Uncharacterized protein SkfG (skfG) in Bacillus subtilis

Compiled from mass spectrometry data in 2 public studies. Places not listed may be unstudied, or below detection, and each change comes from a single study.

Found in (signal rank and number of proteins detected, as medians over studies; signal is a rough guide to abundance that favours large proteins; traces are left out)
cultured cells: rank 930 of 1600 (1 study)
pellicle biofilm: rank 1400 of 2500 (1 study)

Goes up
pellicle biofilm of Bacillus subtilis NCIB 3610; 20 h vs 8 h of biofilm growth: 2.3× (n=3)
pellicle biofilm of Bacillus subtilis NCIB 3610; 32 h vs 8 h of biofilm growth: 3.6× (n=3)